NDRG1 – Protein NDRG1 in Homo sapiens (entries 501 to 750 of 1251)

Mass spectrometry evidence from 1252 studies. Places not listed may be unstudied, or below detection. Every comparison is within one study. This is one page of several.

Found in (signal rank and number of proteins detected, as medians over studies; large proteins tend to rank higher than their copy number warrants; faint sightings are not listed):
• SNU-423 cells	no. 2200 of 6600 (1 study)
• PL45 cells	no. 1300 of 2500 (1 study)
• foreskin fibroblasts	no. 1500 of 3000 (3 studies, 1300 to 3300)
• JSQ-3 cells	no. 1500 of 3300 (1 study)
• pancreatic cancer cell lines	no. 1600 of 3500 (1 study)
• Ewing sarcoma cells	no. 2300 of 7300 (1 study)
• KGN cells	no. 1700 of 4100 (3 studies, 1500 to 1800)
• double-positive cells	no. 2100 of 5800 (1 study)
• UM-UC-3 cells	no. 2000 of 5200 (1 study)
• bone marrow plasma cells	no. 1900 of 4900 (2 studies, 930 to 2900)
• NB4 cells	no. 1900 of 4900 (2 studies, 1500 to 2400)
• 3D bone model	no. 1600 of 3300 (1 study)
• U251 cells	no. 2000 of 5400 (3 studies, 540 to 4200)
• renal proximal tubular epithelial cells (Homo sapiens with BK polyomavirus)	no. 2400 of 7500 (1 study)
• small airway	no. 1400 of 2600 (1 study)
• umbilical cord blood	no. 1300 of 2200 (1 study)
• macrophages	no. 1700 of 3600 (2 studies, 1100 to 2200)
• SNU-C5 cells	no. 2500 of 8000 (1 study)
• occipital artery	no. 1800 of 4200 (1 study)
• WPMY-1 cells	no. 1600 of 3100 (1 study)
• THP-1 cells	no. 1900 of 4800 (14 studies, middle half 1300 to 2300)
• Caco-2 cells	no. 1900 of 4500 (5 studies, 51 to 2100)
• ACHN cells	no. 1700 of 3400 (1 study)
• SW48 cells	no. 1600 of 3400 (1 study)
• fibroblasts	no. 2100 of 5700 (6 studies, 1100 to 4000)
• A549 cells	no. 2200 of 6300 (27 studies, middle half 1800 to 2900)
• temporal lobe	no. 1700 of 3800 (1 study)
• medulla oblongata	no. 1500 of 2900 (1 study)
• HFFF-TERT fibroblasts	no. 2400 of 6900 (2 studies, 1400 to 3300)
• MEG-01 cells	no. 2400 of 7300 (2 studies, 1200 to 3600)
• bone marrow mesenchymal stem cells	no. 2100 of 5500 (2 studies, 2100 to 2200)
• cortical organoids	no. 2000 of 4900 (4 studies, 1300 to 2600)
• MRC-5 cells (Homo sapiens with Simian adenovirus Y25 with Severe acute respiratory syndrome coronavirus 2)	no. 2200 of 5900 (1 study)
• myocardium	no. 1500 of 2800 (1 study)
• Flp-In T-REx 293 cells	no. 2600 of 8300 (1 study)
• SK-MEL-239 cells	no. 2000 of 4700 (1 study)
• lymph node	no. 1300 of 2000 (1 study)
• A1847 cells	no. 1900 of 4400 (1 study)
• liver spheroids	no. 2200 of 5900 (1 study)
• HFFF-TERT fibroblasts (Homo sapiens with Vaccinia virus)	no. 2400 of 6900 (2 studies, 1300 to 3500)
• LOUCY cells	no. 1800 of 3600 (1 study)
• SKOV3-IP1 cells	no. 2300 of 6300 (1 study)
• medulloblastoma tumor	no. 2700 of 8300 (1 study)
• rectal cancer	no. 1900 of 4000 (1 study)
• bone marrow stromal stem cells	no. 1800 of 3700 (1 study)
• Burkitt lymphoma tumor	no. 2000 of 4900 (1 study)
• T47D cells	no. 2000 of 4800 (5 studies, 1500 to 3800)
• D283 Med cells	no. 2900 of 9600 (1 study)
• SK-MEL-28 cells	no. 3100 of 11000 (1 study)
• NUGC cells	no. 1400 of 2200 (1 study)
• brain microvascular endothelial cells	no. 2100 of 4900 (5 studies, 1700 to 2500)
• LN-229 cells	no. 1600 of 2900 (1 study)
• triple-negative breast cancer cells	no. 1400 of 2300 (1 study)
• KMS-34 cells	no. 2100 of 4700 (1 study)
• mesangial cells	no. 2500 of 6800 (1 study)
• OVSAHO cells	no. 2100 of 5000 (1 study)
• pleura	no. 2300 of 5500 (1 study)
• CFPAC-1 cells	no. 1400 of 2100 (1 study)
• P12-ICHIKAWA cells	no. 1800 of 3300 (1 study)
• HD-MB03 cells	no. 2000 of 4300 (2 studies, 1800 to 2200)
• peripheral blood mononuclear cells	no. 2400 of 5900 (5 studies, 1000 to 3600)
• MelJuso cells	no. 1800 of 3400 (1 study)
• nasal epithelium ALI culture	no. 2000 of 4300 (1 study)
• 293T cells	no. 2300 of 5400 (2 studies, 2100 to 2400)
• dental pulp stem cells	no. 2000 of 4400 (1 study)
• chronic lymphocytic leukemia cells	no. 1900 of 3800 (3 studies, 1900 to 2100)
• neural progenitor cells	no. 2300 of 5700 (1 study)
• SK-HEP-1 cells	no. 1900 of 3600 (1 study)
• epithelium overlying fibroblastic foci	no. 1600 of 2500 (1 study)
• neutrophils	no. 1800 of 3200 (3 studies, 1600 to 2800)
• HFF-1 cells (Homo sapiens with Human betaherpesvirus 5)	no. 2200 of 5100 (1 study)
• nasal epithelium ALI culture (Homo sapiens with Severe acute respiratory syndrome coronavirus 2)	no. 2100 of 4300 (1 study)
• A549 cells (Homo sapiens with Severe acute respiratory syndrome coronavirus 2)	no. 2000 of 4100 (4 studies, 950 to 2200)
• 143B cells	no. 2100 of 4500 (1 study)
• EA.hy926 cells	no. 2800 of 7900 (2 studies, 2500 to 3100)
• OE19 cells	no. 1800 of 3200 (1 study)
• parietal cortex	no. 1900 of 3700 (1 study)
• pancreatic islets	no. 2200 of 4700 (3 studies, 1800 to 2500)
• intrahepatic cholangiocarcinoma cell lines	no. 1700 of 2700 (1 study)
• retinal pigment epithelium	no. 2700 of 7100 (1 study)
• iPSC-derived myoblasts	no. 2400 of 5700 (1 study)
• GSC456 glioblastoma stem cells	no. 2700 of 7000 (1 study)
• heart	no. 2100 of 4300 (2 studies, 1300 to 2900)
• BT-474 cells	no. 2500 of 5800 (4 studies, 1100 to 2900)
• HFF-1 cells	no. 2200 of 4700 (4 studies, 950 to 2900)
• SW1463 cells	no. 3000 of 8600 (1 study)
• fibroblasts (Homo sapiens with Murine respirovirus)	no. 2800 of 7300 (1 study)
• breast cell lines	no. 1600 of 2300 (1 study)
• hepatocyte spheroids	no. 1800 of 3200 (3 studies, 1400 to 1900)
• ALL-SIL cells	no. 1900 of 3300 (1 study)
• skin-derived mast cells	no. 2100 of 4100 (1 study)
• neuroblastoma cells	no. 2000 of 3800 (1 study)
• BLM cells	no. 2900 of 7700 (1 study)
• proximal tubular epithelial cells	no. 2600 of 6400 (1 study)
• SK-MEL-147 cells	no. 2900 of 8000 (1 study)
• cultured cancer cells	no. 3000 of 8300 (1 study)
• NCI-H929 cells	no. 3000 of 8500 (1 study)
• A549 cells (Homo sapiens with Human adenovirus C serotype 5)	no. 2500 of 5600 (1 study)
• Tig120 fibroblasts	no. 1900 of 3500 (1 study)
• osteosarcoma cells	no. 2800 of 7100 (1 study)
• SEM cells	no. 3000 of 8100 (1 study)
• Huh-7 Lunet cells	no. 1700 of 2700 (1 study)
• astrocytes	no. 1900 of 3200 (2 studies, 1300 to 2500)
• SK-N-BE(2) cells	no. 2700 of 6600 (2 studies, 2500 to 3000)
• RKO cells	no. 2600 of 5900 (5 studies, 2200 to 3500)
• Jurkat cells	no. 2900 of 7100 (10 studies, middle half 2100 to 4000)
• A549 cells (Homo sapiens with Simian adenovirus Y25 with Severe acute respiratory syndrome coronavirus 2)	no. 2700 of 6400 (1 study)
• cancer cell lines	no. 2800 of 6600 (1 study)
• soleus muscle	no. 2600 of 5800 (1 study)
• CD8+ CAR-T cells	no. 2700 of 6400 (1 study)
• induced neurons	no. 2800 of 6700 (4 studies, 1000 to 4700)
• LM2 cells	no. 2900 of 7400 (1 study)
• DKFZ-BT66 cells	no. 2600 of 5700 (1 study)
• BJ-5ta cells	no. 2800 of 6400 (1 study)
• adipose tissue mast cells	no. 1900 of 3000 (1 study)
• Huh7 cells (Homo sapiens with Severe acute respiratory syndrome coronavirus 2)	no. 3000 of 7600 (1 study)
• ACH-3P cells	no. 1800 of 2600 (1 study)
• microglia	no. 3000 of 7200 (1 study)
• skin mast cells	no. 1900 of 2900 (1 study)
• blood neutrophils	no. 2300 of 4100 (5 studies, 580 to 2600)
• HSC-6 cells	no. 2000 of 3200 (1 study)
• Ewing sarcoma xenograft tumors (Homo sapiens with Mus musculus)	no. 2600 of 5600 (1 study)
• skeletal muscle	no. 2100 of 3700 (2 studies, 1700 to 2600)
• Huh7 cells (Homo sapiens with MERS coronavirus)	no. 2900 of 6900 (1 study)
• ME-1 cells	no. 2700 of 5800 (1 study)
• ABC-1 cells	no. 2100 of 3300 (1 study)
• C3A cells	no. 2100 of 3400 (1 study)
• glioblastoma primary cells	no. 2000 of 3200 (1 study)
• A549-ACE2 cells (Homo sapiens with Severe acute respiratory syndrome coronavirus 2)	no. 2700 of 5700 (3 studies, 1500 to 3800)
• tumor pericytes	no. 2700 of 5600 (1 study)
• KG-1a cells	no. 2800 of 6000 (1 study)
• SKM-1 cells	no. 2800 of 6000 (1 study)
• 1BR3-hTERT cells	no. 3100 of 7400 (1 study)
• SCC61 cells	no. 2100 of 3300 (1 study)
• pancreatic cancer cells	no. 3100 of 7000 (2 studies, 2800 to 3300)
• OCI cells	no. 2000 of 2900 (1 study)
• HUVEC-CS cells	no. 2800 of 5900 (1 study)
• intermediate monocytes	no. 2300 of 4100 (1 study)
• cardiac microtissue	no. 2100 of 3300 (1 study)
• iPSC-derived dopaminergic neurons	no. 3500 of 8800 (1 study)
• A549-ACE2 cells	no. 2800 of 5700 (3 studies, 1500 to 3800)
• iPSC-derived neurons	no. 3100 of 6900 (5 studies, 1900 to 4600)
• LGG275 astrocytoma cells	no. 2700 of 5300 (1 study)
• MDA-MB-231-LM2 cells	no. 2800 of 5600 (1 study)
• iPSC-derived macrophages	no. 2600 of 4500 (4 studies, 1900 to 4300)
• HSMM-C3 cells	no. 2500 of 4100 (1 study)
• NIH:OVCAR-3 cells	no. 2700 of 4900 (1 study)
• Capan-2 cells	no. 2700 of 4900 (1 study)
• blastocyst	no. 3000 of 5800 (1 study)
• Kasumi-1 cells	no. 2800 of 5200 (2 studies, 2700 to 2900)
• Hep3B2.1-7 cells	no. 3200 of 6600 (1 study)
• A549 cells (Homo sapiens with Influenza A virus)	no. 3000 of 5600 (3 studies, 2500 to 3900)
• giant cell tumor of bone cells	no. 3400 of 7000 (1 study)
• HL-60 cells	no. 3000 of 5500 (2 studies, 2600 to 3400)
• KG-1 cells	no. 3100 of 6000 (1 study)
• mobilized peripheral blood CD34+ cells	no. 3700 of 8300 (1 study)
• teratoma	no. 2400 of 3400 (1 study)
• PLB-985 cells	no. 3200 of 5900 (1 study)
• NCI-H23 cells	no. 3200 of 6100 (2 studies, 1800 to 4500)
• MCF7 and T47D cells	no. 3500 of 7400 (1 study)
• LS174T cells	no. 3200 of 6000 (1 study)
• SW1990 cells	no. 3500 of 7000 (1 study)
• K562 cells	no. 3600 of 7300 (5 studies, 2500 to 4100)
• hTERT RPE-1 cells	no. 3800 of 7800 (2 studies, 3500 to 4000)
• iPSC-derived cardioids	no. 2900 of 4600 (1 study)
• dermal microvascular endothelial cells	no. 3500 of 6700 (2 studies, 2500 to 4500)
• acute myeloid leukemia cells	no. 2800 of 4300 (1 study)
• MIA PaCa-2 cells	no. 3400 of 6000 (4 studies, 2900 to 5400)
• trophoblast stem cells	no. 2900 of 4400 (1 study)
• HT-29 cells	no. 4100 of 9100 (3 studies, 3000 to 4600)
• BT40 cells	no. 3000 of 4600 (1 study)
• HLE-B3 cells	no. 3000 of 4600 (1 study)
• fibroblasts (Homo sapiens with Human betaherpesvirus 5)	no. 3600 of 6900 (1 study)
• CaOV3 cells	no. 3100 of 5000 (1 study)
• iPSC-derived astrocytes	no. 3700 of 6900 (2 studies, 3400 to 4000)
• KM12 cells	no. 3300 of 5500 (2 studies, 2200 to 4500)
• SK-MEL-2 cells	no. 3600 of 6600 (1 study)
• HaCaT cells (Homo sapiens with Human alphaherpesvirus 1)	no. 3400 of 5800 (1 study)
• skull bone marrow	no. 3000 of 4300 (1 study)
• iPSC-derived cardiomyocytes	no. 4800 of 11000 (1 study)
• SUM159PT cells	no. 3400 of 5600 (5 studies, 1400 to 3600)
• iPSC-derived cardiac cells	no. 3800 of 6800 (1 study)
• MDA-MB-468 cells	no. 3700 of 6700 (3 studies, 3300 to 5000)
• dentate gyrus	no. 3200 of 4900 (1 study)
• iPSC-derived cortical neurons	no. 3200 of 4600 (1 study)
• embryoid bodies	no. 4400 of 9000 (1 study)
• astrocytes (Homo sapiens with Severe acute respiratory syndrome coronavirus 2)	no. 3500 of 5600 (1 study)
• valve interstitial cells	no. 4100 of 7600 (1 study)
• N/TERT-1 keratinocytes	no. 3900 of 6900 (1 study)
• mammary xenograft tumor (Homo sapiens with Mus musculus)	no. 4400 of 8300 (1 study)
• astrocytes (Homo sapiens with Human immunodeficiency virus 1 with Severe acute respiratory syndrome coronavirus 2)	no. 3600 of 5600 (1 study)
• SH-SY5Y cells	no. 4700 of 9400 (5 studies, 3200 to 5800)
• ovarian clear cell carcinoma cells	no. 3800 of 6100 (1 study)
• pluripotent stem cells	no. 3800 of 5600 (1 study)
• IMR-90 cells	no. 4300 of 7500 (1 study)
• H460 cells	no. 4100 of 6500 (1 study)
• MEL202 R625G-DEG cells	no. 4600 of 7900 (1 study)
• TEX cells	no. 4300 of 6800 (1 study)
• embryonic stem cells	no. 5000 of 9000 (1 study)
• GP2d cells	no. 4400 of 6700 (1 study)
• MOLT-4 cells	no. 4300 of 6100 (1 study)
• PSN1 cells	no. 5200 of 8900 (1 study)
• DAOY cells	no. 4700 of 7000 (1 study)
• LS1034 cells	no. 5100 of 7900 (1 study)
• T-ALL cells	no. 4900 of 7500 (1 study)
• iPSC-derived neural cells	no. 5700 of 8300 (1 study)
• PANC-1 cells	no. 5800 of 8400 (1 study)

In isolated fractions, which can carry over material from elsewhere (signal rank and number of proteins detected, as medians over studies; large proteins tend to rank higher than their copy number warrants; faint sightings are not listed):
• MHCCLM3 cells, extracellular vesicles	no. 46 of 1500 (1 study)
• seminal plasma, extracellular vesicles	no. 78 of 2200 (1 study)
• MDA-MB-231 cells, membranes	no. 130 of 4300 (1 study)
• neuroblastoma xenograft, plasma membrane	no. 170 of 4300 (1 study)
• SK-OV-3 cells, extracellular vesicles	no. 92 of 1200 (1 study)
• MDA-MB-231 cells, extracellular vesicles	no. 130 of 1800 (6 studies, 66 to 370)
• MDA-MB-231 cells, cytosol	no. 210 of 4200 (1 study)
• HCT116 cells, membranes	no. 240 of 3800 (1 study)
• salivary pellicle, pellicle	no. 84 of 430 (1 study)
• ascites, extracellular vesicles	no. 230 of 2900 (1 study)
• MCF10A cells, extracellular vesicles	no. 200 of 2100 (1 study)
• Caco-2 cells, culture medium	no. 200 of 2000 (1 study)
• T98G cells, culture medium	no. 98 of 450 (1 study)
• MHCC97L cells, extracellular vesicles	no. 180 of 1500 (1 study)
• HEK293 cells, cytosol	no. 290 of 3500 (1 study)
• Caco-2 cells, membranes	no. 260 of 2600 (1 study)
• Expi293F cells, extracellular vesicles	no. 270 of 2900 (1 study)
• PC-3 cells, extracellular vesicles	no. 160 of 1000 (1 study)
• SW480 cells, extracellular vesicles	no. 210 of 1600 (2 studies, 160 to 260)
• trophectoderm stem cells, extracellular vesicles	no. 250 of 2300 (1 study)
• HCT116 cells, cytoplasm	no. 290 of 3000 (2 studies, 150 to 430)
• MDA-MB-231 cells, nucleus	no. 380 of 4600 (1 study)
• MIHA cells, extracellular vesicles	no. 250 of 1800 (1 study)
• salivary pellicle, 3-min pellicle	no. 140 of 470 (1 study)
• NCI-H358 cells in decellularized lung scaffold, extracellular matrix extract (Homo sapiens with Rattus norvegicus)	no. 380 of 3000 (1 study)
• HEK293T cells, lysosomes	no. 360 of 2600 (1 study)
• metastatic melanoma tissue, extracellular vesicles	no. 660 of 6000 (1 study)
• angular gyrus, Sarkosyl-soluble fraction	no. 550 of 4000 (1 study)
• HEK293T cells, extracellular vesicles	no. 500 of 3400 (2 studies, 200 to 810)
• HEK293 cells, soluble fraction	no. 590 of 4300 (1 study)
• pancreatic cancer stem cells, culture medium	no. 340 of 1400 (1 study)
• HBEC34-KT cells, culture medium	no. 340 of 1400 (1 study)
• glomerulus, cellular fraction	no. 460 of 2300 (1 study)
• skin, cellular extract	no. 370 of 1500 (1 study)
• retina, RIPA buffer extract	no. 660 of 4600 (1 study)
• fetal cortex cerebroids, cellular CHAPS-soluble fraction	no. 510 of 2700 (1 study)
• pancreatic cancer cells, culture medium	no. 360 of 1300 (1 study)
• fibroblasts, cytosol	no. 770 of 6100 (1 study)
• HEK293 cells, mitochondria	no. 830 of 6900 (3 studies, 670 to 1600)
• HCT116 cells, extracellular vesicles	no. 430 of 1800 (1 study)
• skin, amyloid fibril extract	no. 440 of 1900 (1 study)
• MDA-MB-231 cells, mitochondria	no. 460 of 2100 (1 study)
• LNCaP cells, extracellular vesicles	no. 630 of 3800 (1 study)